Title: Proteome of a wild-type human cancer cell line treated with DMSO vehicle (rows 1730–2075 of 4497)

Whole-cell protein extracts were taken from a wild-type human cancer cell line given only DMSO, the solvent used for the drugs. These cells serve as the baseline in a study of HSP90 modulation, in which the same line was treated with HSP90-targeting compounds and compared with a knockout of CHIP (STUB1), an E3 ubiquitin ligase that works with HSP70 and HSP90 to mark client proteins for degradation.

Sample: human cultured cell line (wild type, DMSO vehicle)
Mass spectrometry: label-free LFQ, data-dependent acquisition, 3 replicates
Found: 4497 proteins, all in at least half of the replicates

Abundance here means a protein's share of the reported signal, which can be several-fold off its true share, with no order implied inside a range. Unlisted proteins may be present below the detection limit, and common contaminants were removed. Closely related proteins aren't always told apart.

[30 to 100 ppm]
AAMP
AASDHPPT
ABCF3
ABHD10
ACAD9
ACADM
ACSF3
AK4
ALDH6A1
ALG5
AP1M1
AP3M1
ARFGAP2
ARFIP2
ARGLU1
ARHGAP10
ASF1B
ATP5IF1
ATP6V0D1
ATP6V1G1
BAG2
BRAT1
BRK1
BYSL
CA12
CAB39
CAP2
CAPZA2
CARS1
CBX1
CCDC6
CCNT1
CCS
CD2BP2
CD47
CDIPT
CDK11B/CDK11A
CDK9
CGN
CHD3
CHMP5
CHTOP
CIAO2B
CISD1
CLIC3
CLIP1
CMAS
CMPK1
CMTR1
CNN2
COA3
COASY
COG7
COPG2
COPS8
COPZ1
COX7A2L
CPSF3
CPT2
CRKL
CRNKL1
CSTF2
CSTF3
CTCF
CTPS2
CTR9
CTSB
CUTA
CYB5R1
CYTH2/CYTH1/CYTH3
CZIB
DCAF13
DDX24
DDX41
DDX47
DDX50
DDX56
DHCR24
DHX38
DIDO1
DIMT1
DLG1
DNAJA3
DNAJC13
DNTTIP2
DPM1
DSG2
DYNLRB1
EARS2
EBP
EHD4
EIF2B2
EMC2
EMC8
EPB41L5
ERLIN2
ERMP1
EXOSC4
EXOSC5
EXOSC6
FAM162A
FAM50A
FAM98A
FAM98B
FANCI
FBLL1
FKBP2
FKBP8
FLOT1
FLYWCH2
GAA
GALNT3
GAPVD1
GATA3
GCDH
GGH
GHITM
GIGYF2
GLB1
GLRX5
GMFB
GNAI2
GOLGA2
GPD1L
GRHL2
GRN
HAX1
HDHD5
HEBP1
HERC2
HEXB
HIBADH
HK2
HSD17B12
HSDL1
HYPK
IDH3G
ILKAP
INPP4B
INTS3
INTS7
IPO8
ISG15
IST1
IVD
KIF11
KPNA3
KRR1
LACTB2
LAMTOR1
LANCL1
LARP4B
LEO1
LRBA
LSM3
LSM7
LTN1
MACROH2A2
MAD2L1
MAP2K1
MAP2K3
MDC1
MGMT
MOB4
MORF4L1
MOV10
MPHOSPH10
MRI1
MRPL13
MRPL16
MRPL17
MRPL19
MRPL3
MRPL38
MRPL44
MRPL47
MRPS18B
MRPS31
MRPS34
MRPS35
MRPS5
MRPS7
MRRF
MSI2
MTHFD1L
MVK
MYDGF
NACC1
NADK2
NDRG3
NDUFA2
NDUFA6
NDUFB11
NDUFS5
NEDD8
NELFA
NELFB
NHLRC2
NKRF
NNT
NOC3L
NOL6
NOL9
NOP16
NOSIP
NPEPL1
NPLOC4
NSFL1C
NUCB2
NUDCD2
NUFIP2
NUP50
NUP54
NUP62
NUP85
OGT
OSBP
OVCA2
P4HA1
PAIP1
PAPOLA
PARD6B
PAWR
PCBD1
PDCD6
PDCL3
PEPD
PFDN1
PFDN4
PGRMC2
PHPT1
PITPNA
PLCB3
PLK1
PMVK
PNO1
POLR1E
POLR2C
PPIC
PPIG
PPP1R2
PPP1R7
PPP4R2
PPP4R3A
PREP
PRKRA
PRORP
PRPF38B
PRRC2A
PSIP1
PSME3IP1
PSMG2
PTRH2
PTRHD1
PURB
PXN
PYCR2
PYCR3
QNG1
QPRT
RAB3D
RAB4A
RABL6
RAP1GDS1
RAP2C
RBBP5
RBM10
RBM27
RCOR1
RDH11
RFC1
RHEB
RNF40
ROMO1
RPF2
RPIA
RPL7L1
RRP15
SARS2
SCAMP1
SCYL2
SEC23IP
SEC63
SEPTIN8
SERF2
SERPINB1
SETD7
SIN3A
SLC35B2
SLC38A1
SLC4A1AP
SMAP
SMARCD2
SMARCE1
SMNDC1
SNX27
SPCS3
SRSF11
STK24
STXBP1
STXBP3
SYNE1
SYNGR2
SYPL1
TACSTD2
TCF25
THNSL1
THOC6
TIGAR
TIPRL
TMA16
TMA7
TMCO1
TMEM109
TMEM33
TP53BP1
TRAPPC3
TRIM23
TRRAP
TST
TWF2
TYMS
UBE2E1
UBFD1
UBL5
UBR7
UCHL3
UNG
UTP14A
UTP18
VAMP3/VAMP2
VRK1
VTA1
WBP11
WRNIP1
XPNPEP1
YARS2
YME1L1
YTHDF2
YY1
ZC3H11A
ZC3H15
ZNRD2
ZPR1
ZRANB2
ZYX